# TCEAL4, Transcription elongation factor A protein-like 4 in Homo sapiens (entries 1 to 213 of 426)

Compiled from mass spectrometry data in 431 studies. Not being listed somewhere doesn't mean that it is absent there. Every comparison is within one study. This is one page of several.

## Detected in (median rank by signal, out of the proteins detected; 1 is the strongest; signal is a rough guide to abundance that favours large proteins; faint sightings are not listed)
telencephalic organoids; #960 of 5900 (1 study)
aortic smooth muscle cells; #950 of 5300 (1 study)
mammary epithelial and breast cancer cell lines; #900 of 4300 (1 study)
EA.hy926 cells; #1400 of 7900 (2 studies, 1200 to 1500)
HK-2 cells (Homo sapiens with Severe acute respiratory syndrome coronavirus 2); #1100 of 4300 (1 study)
neurons; #1500 of 5800 (1 study)
NCI-H660 cells; #1900 of 9500 (1 study)
mammary xenograft tumor (Homo sapiens with Mus musculus); #1800 of 8100 (1 study)
BT-549 cells; #1700 of 7000 (3 studies, 1600 to 1700)
articular chondrocytes; #1700 of 7200 (1 study)
double-positive cells; #1600 of 5800 (1 study)
MCF7 and T47D cells; #1800 of 7400 (1 study)
OVCAR-8 cells; #1700 of 6600 (1 study)
SK-OV-3 cells; #1100 of 2800 (2 studies, 860 to 1400)
NCI-H1568 cells; #1800 of 7200 (1 study)
fibroblasts; #1800 of 7000 (2 studies, 1500 to 2100)
HFFF-TERT fibroblasts (Homo sapiens with human cytomegalovirus); #1700 of 5800 (1 study)
Ishikawa cells; #1800 of 6800 (1 study)
ARPE-19 cells; #2000 of 8300 (1 study)
pancreatic neuroendocrine neoplasm; #1900 of 7000 (1 study)
iPSC-derived cardiomyocyte differentiation culture; #1500 of 4400 (1 study)
pancreatic islets; #1900 of 6900 (1 study)
fibroblasts (Homo sapiens with Human betaherpesvirus 5); #1900 of 6900 (1 study)
fibroblasts (Homo sapiens with Murine respirovirus); #2000 of 7300 (1 study)
H1792 cells; #1300 of 2900 (1 study)
MCF-7 cells; #2000 of 6400 (21 studies, middle half 1600 to 2500)
DAOY cells; #2000 of 7000 (1 study)
stem cell-derived cardiomyocyte aggregates; #1600 of 4000 (1 study)
VL-17A cells; #1900 of 6100 (1 study)
iPSC-derived neural cells; #2300 of 8300 (1 study)
midbrain organoids; #2000 of 6300 (1 study)
cerebral organoids; #2100 of 6800 (5 studies, 2000 to 3400)
neural progenitor cells; #2100 of 6500 (2 studies, 1200 to 3000)
T-ALL cells; #2300 of 7500 (1 study)
K029A cells; #2200 of 6600 (1 study)
iPSC-derived dopaminergic neurons; #2500 of 8800 (1 study)
BeWo b30 cells; #1700 of 4000 (1 study)
MFM223 and MDA-MB-231 cells; #2200 of 6900 (1 study)
MO3.13 cells; #1200 of 2000 (1 study)
renal proximal tubular epithelial cells; #2200 of 6400 (1 study)
renal proximal tubular epithelial cells (Homo sapiens with BK polyomavirus); #2200 of 6400 (1 study)
SW620 cells; #2200 of 6800 (3 studies, 2200 to 2600)
H1299 cells; #2100 of 5900 (2 studies, 1600 to 2600)
KBM-7 cells; #2400 of 7500 (1 study)
pericytes (Homo sapiens with Human immunodeficiency virus 1 with Severe acute respiratory syndrome coronavirus 2); #2200 of 6500 (1 study)
SNU-423 cells; #2200 of 6600 (1 study)
MIA PaCa-2 cells; #2200 of 6100 (8 studies, middle half 2100 to 2700)
pericytes (Homo sapiens with Severe acute respiratory syndrome coronavirus 2); #2200 of 6500 (1 study)
NCI-H2030 cells; #2500 of 7900 (1 study)
granulosa cells; #2100 of 5700 (1 study)
GSC456 glioblastoma stem cells; #2300 of 7000 (1 study)
pancreatic cancer cell lines; #1700 of 3500 (1 study)
A549 cells (Homo sapiens with Simian adenovirus Y25 with Severe acute respiratory syndrome coronavirus 2); #2300 of 6400 (1 study)
PNT1A cells; #2100 of 5300 (1 study)
Huh7 xenograft tumor (Homo sapiens with Mus musculus); #1900 of 4400 (1 study)
pancreatic cancer cells; #2400 of 7000 (2 studies, 1900 to 3000)
melanoma cells; #2500 of 7400 (1 study)
cancer cell lines; #2500 of 6900 (2 studies, 2400 to 2500)
breast tumor; #2100 of 4900 (3 studies, 1800 to 4000)
AC16 cells (Homo sapiens with Severe acute respiratory syndrome coronavirus 2); #2000 of 4400 (1 study)
KM12C cells; #2500 of 6800 (1 study)
JJN-3 cells; #2800 of 8400 (1 study)
pericytes; #2500 of 6500 (1 study)
KM12L4a cells; #2300 of 5600 (1 study)
293T cells (Homo sapiens with Severe acute respiratory syndrome coronavirus 2); #2700 of 7600 (1 study)
293T cells; #2700 of 7600 (1 study)
Hs 578T cells; #2300 of 5500 (1 study)
MRC-5 cells (Homo sapiens with Simian adenovirus Y25 with Severe acute respiratory syndrome coronavirus 2); #2400 of 5900 (1 study)
BT-474 cells; #2700 of 7300 (2 studies, 1500 to 3800)
bladder cancer cell lines; #2200 of 4900 (1 study)
Flp-In T-REx 293 cells; #2900 of 8300 (1 study)
H9 embryonic stem cells; #2100 of 4600 (1 study)
HEK293T cells; #2400 of 5700 (23 studies, middle half 2000 to 3200)
mobilized peripheral blood CD34+ cells; #2900 of 8300 (1 study)
stem cell-derived cerebral organoids; #2400 of 5600 (1 study)
MRC-5 cells; #2500 of 5900 (1 study)
T47D cells; #2500 of 5900 (3 studies, 1900 to 3900)
dermal fibroblasts; #2500 of 6200 (4 studies, 1300 to 4300)
NT2-D1 cells; #2200 of 4800 (1 study)
iPSC-derived astrocytes (Homo sapiens with JC polyomavirus); #2800 of 7600 (1 study)
SEM cells; #2900 of 8100 (1 study)
NCI-H929 cells; #3000 of 8500 (1 study)
HFFF-TERT fibroblasts (Homo sapiens with Human betaherpesvirus 5); #2700 of 7000 (2 studies, 2400 to 3000)
A549-ACE2 cells (Homo sapiens with Severe acute respiratory syndrome-related coronavirus); #2500 of 5700 (1 study)
HaCaT cells; #3000 of 8400 (3 studies, 2700 to 3200)
SCC13 cells; #2200 of 4400 (1 study)
foreskin fibroblasts; #2800 of 7200 (1 study)
hTERT RPE-1 cells; #2900 of 7800 (2 studies, 2200 to 3700)
synovial fibroblasts; #2100 of 4100 (2 studies, 1200 to 3000)
cervical squamous cell carcinoma cells; #2700 of 6300 (1 study)
brain; #2600 of 6300 (1 study)
choroid plexus organoids; #2700 of 6300 (1 study)
induced pluripotent stem cells; #3000 of 7800 (11 studies, middle half 2700 to 4000)
SW480 cells; #2900 of 7400 (6 studies, 2100 to 3400)
ABC-1 cells; #1900 of 3300 (1 study)
aortic endothelial cells; #2700 of 6100 (2 studies, 2200 to 3100)
SNU-C5 cells; #3000 of 8000 (1 study)
MDA-MB-231 cells; #2700 of 6400 (11 studies, middle half 2200 to 3500)
SH-SY5Y cells; #3000 of 7500 (11 studies, middle half 2700 to 4400)
adrenal gland; #2800 of 6900 (2 studies, 2200 to 3500)
brain organoids (Homo sapiens with Oropouche virus); #2500 of 5200 (1 study)
hESC-derived organoids; #2900 of 7200 (1 study)
QBI-293 cells; #2900 of 7000 (1 study)
HAP1 cells; #2900 of 7100 (7 studies, 1800 to 4100)
embryonic stem cells; #3100 of 8100 (4 studies, 1900 to 4200)
iPSC-derived midbrain dopaminergic neurons; #2900 of 6800 (2 studies, 1900 to 3800)
A549 cells (Homo sapiens with Influenza A virus); #3300 of 8800 (2 studies, 2600 to 3900)
A549-ACE2 cells; #2600 of 5700 (3 studies, 2400 to 2800)
differentiated neural progenitor cells; #2700 of 5900 (1 study)
A431/CCKBR cells; #2100 of 3500 (1 study)
SNU-C5 cells (Homo sapiens with Escherichia coli); #3400 of 9100 (1 study)
SGBS preadipocytes; #1800 of 2600 (1 study)
A-498 cells; #3000 of 7400 (1 study)
BT-20 cells; #3200 of 8100 (1 study)
A549 cells; #3100 of 7400 (15 studies, middle half 2400 to 3400)
SCC61 cells; #2100 of 3300 (1 study)
kidney organoids; #2200 of 3500 (1 study)
AC16 cells; #2900 of 6500 (2 studies, 2800 to 3100)
brain endothelial cells; #3400 of 8500 (1 study)
iPS cells; #3100 of 7100 (2 studies, 2600 to 3600)
LNCaP cells; #3000 of 6600 (3 studies, 1900 to 4000)
stem cell-derived islets; #2500 of 4700 (1 study)
iPSC-derived myoblasts; #2800 of 5700 (1 study)
Calu-3 cells (Homo sapiens with Severe acute respiratory syndrome coronavirus 2); #3200 of 7400 (3 studies, 3000 to 4100)
SUM159PT cells; #3000 of 6400 (3 studies, 1500 to 3100)
prostate cancer cells; #3400 of 8400 (2 studies, 3000 to 3800)
MEL202 R625G-DEG cells; #3300 of 7900 (1 study)
NCI-H1975 cells; #3300 of 7900 (1 study)
LM3 cells; #2700 of 5300 (1 study)
nasal mucosa; #2400 of 4000 (1 study)
MelJuSo cells; #3100 of 6700 (1 study)
H460 cells; #2000 of 3000 (1 study)
leukemic stem/progenitor cells; #3300 of 7800 (1 study)
AsPC-1 cells; #3100 of 6700 (1 study)
DLD-1 cells; #3600 of 8900 (3 studies, 3500 to 4500)
skin tumor; #3000 of 6500 (1 study)
cortical organoids; #2600 of 4900 (3 studies, 2300 to 3000)
HaCaT cells (Homo sapiens with Human alphaherpesvirus 1); #2900 of 5800 (1 study)
exocrine pancreas; #3100 of 6700 (1 study)
LM2 cells; #3200 of 7400 (1 study)
A549-hACE2 cells; #3100 of 6700 (1 study)
retinal pigment epithelium; #3200 of 7100 (1 study)
HT-1080 cells; #3600 of 8900 (1 study)
head and neck squamous cell carcinoma tumor; #3700 of 9200 (1 study)
EBC-1 cells; #3200 of 7100 (1 study)
lung adenocarcinoma cells; #3200 of 7100 (2 studies, 3200 to 3300)
kidney endothelial cells; #3500 of 8500 (1 study)
PSN1 cells; #3600 of 8900 (1 study)
KMS-34 cells; #2600 of 4700 (1 study)
A549-ACE2 cells (Homo sapiens with Severe acute respiratory syndrome coronavirus 2); #2900 of 5700 (3 studies, 2400 to 3300)
induced neurons; #3500 of 8000 (2 studies, 2500 to 4500)
A2780 cells; #3400 of 7600 (2 studies, 2600 to 4200)
A549-hACE2 cells (Homo sapiens with Severe acute respiratory syndrome coronavirus 2); #3200 of 6700 (1 study)
NB1 cells; #3600 of 8300 (2 studies, 2600 to 4500)
HEK293 cells; #3300 of 7200 (21 studies, middle half 2400 to 4400)
MOLT-4 cells; #2900 of 5600 (2 studies, 2800 to 3100)
HSMM-C3 cells; #2500 of 4100 (1 study)
JSQ-3 cells; #2300 of 3300 (1 study)
low-grade serous ovarian carcinoma cell lines; #2900 of 5500 (1 study)
iPSC-derived astrocytes; #3100 of 6100 (2 studies, 2800 to 3400)
mesangial cells; #3300 of 6800 (1 study)
22Rv1 cells; #3000 of 5600 (6 studies, 2000 to 4000)
lung endothelial cells; #3700 of 8500 (1 study)
liver endothelial cells; #3700 of 8400 (1 study)
HFF-1 cells; #3400 of 7200 (2 studies, 3400 to 3500)
cardiac endothelial cells; #3700 of 8400 (1 study)
HFFF2 cells; #3300 of 6700 (1 study)
MAST109 cells; #3800 of 8700 (1 study)
OV81.2 cells; #3400 of 7200 (1 study)
skin fibroblasts; #3300 of 6500 (2 studies, 2800 to 3800)
metastatic pancreatic ductal adenocarcinoma tumor; #3400 of 7000 (1 study)
MDA-MB-468 cells; #3800 of 8800 (2 studies, 3100 to 4500)
lung tumor; #3400 of 6800 (2 studies, 2700 to 4100)
UM-UC-3 cells; #3000 of 5200 (1 study)
RKO cells; #3500 of 7300 (3 studies, 2500 to 4300)
hippocampal graft (Homo sapiens with Mus musculus); #3600 of 7600 (1 study)
bone marrow mesenchymal stromal cells; #3200 of 5800 (1 study)
HPNE cells; #2900 of 4900 (1 study)
SK-N-SH cells (Homo sapiens with Severe acute respiratory syndrome coronavirus 2); #2900 of 4600 (1 study)
BJ-5ta cells; #3400 of 6400 (1 study)
embryoid bodies; #3600 of 7200 (1 study)
GP2d cells; #3300 of 6200 (1 study)
kidney tubules; #3000 of 5000 (1 study)
A375 cells; #3800 of 8000 (5 studies, 2200 to 5200)
HFFF-TERT fibroblasts; #3600 of 6900 (2 studies, 3200 to 3900)
Calu-3 cells; #3700 of 7400 (2 studies, 3400 to 4000)
HUVEC; #3700 of 7500 (4 studies, 3100 to 4100)
kidney tubular epithelial cells; #4100 of 9200 (1 study)
U-87 MG cells; #3800 of 7900 (2 studies, 3300 to 4400)
Hep3B2.1-7 cells; #3500 of 6600 (1 study)
iPSC-derived neuronal cells; #3800 of 7600 (1 study)
endothelial colony forming cells; #3900 of 8300 (1 study)
blood outgrowth endothelial cells; #3900 of 8300 (1 study)
ovarian clear cell carcinoma cells; #3400 of 6100 (1 study)
Caco-2 cells; #3700 of 7100 (2 studies, 3300 to 4000)
iPSC-derived cardiomyocytes; #4100 of 8800 (2 studies, 4000 to 4200)
SK-MEL-28 cells; #4600 of 11000 (1 study)
GAMG cells; #3700 of 7000 (2 studies, 3100 to 4200)
Mast97 cells; #4100 of 8700 (1 study)
RCC4 cells; #3500 of 6300 (1 study)
HFFF2 cells (Homo sapiens with Human betaherpesvirus 5); #3700 of 6800 (1 study)
PC-3 cells; #3800 of 7200 (6 studies, 2800 to 4500)
OPM-2 cells; #4000 of 8100 (1 study)
VCaP cells; #3600 of 6300 (2 studies, 3400 to 3700)
WM239A cells; #3800 of 7200 (1 study)
1BR3-hTERT cells; #3900 of 7400 (1 study)
kidney tubulointerstitium; #3700 of 6800 (1 study)
PANC-1 cells; #3900 of 7200 (4 studies, 1700 to 4200)
LGG275 astrocytoma cells; #3300 of 5300 (1 study)
cancer-associated fibroblasts; #3700 of 6400 (1 study)
KM12SM cells; #3800 of 6700 (1 study)
mesenchymal stem cells; #3900 of 6900 (2 studies, 3000 to 4700)
valve interstitial cells; #4100 of 7600 (1 study)